## Caenorhabditis elegans NOT-Like (Yeast CCR4/NOT complex component) (ntl-2) [Q10923]

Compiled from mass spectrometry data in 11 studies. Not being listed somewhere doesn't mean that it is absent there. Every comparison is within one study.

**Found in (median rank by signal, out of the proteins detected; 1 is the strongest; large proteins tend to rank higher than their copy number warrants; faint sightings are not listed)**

young adult  rank 830 of 5400 (1 study)
gonad  rank 1600 of 2700 (1 study)
whole animal  rank 2300 of 5200 (2 studies, 1800 to 2800)
whole organism  rank 2400 of 4100 (2 studies, 2300 to 2500)
whole body  rank 3000 of 5100 (4 studies, 2200 to 3500)

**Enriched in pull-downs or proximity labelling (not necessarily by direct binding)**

streptavidin pull-downs of biotinylated proteins from whole L4/young adult Caenorhabditis elegans MP3 strain | SUTU-7::TurboID pull-down vs SEC-61.B TurboID control | 34× (n=3)

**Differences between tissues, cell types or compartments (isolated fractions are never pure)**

Caenorhabditis elegans | gonad vs intestine, tissue pooled from five worms | 3.3× higher (n=4)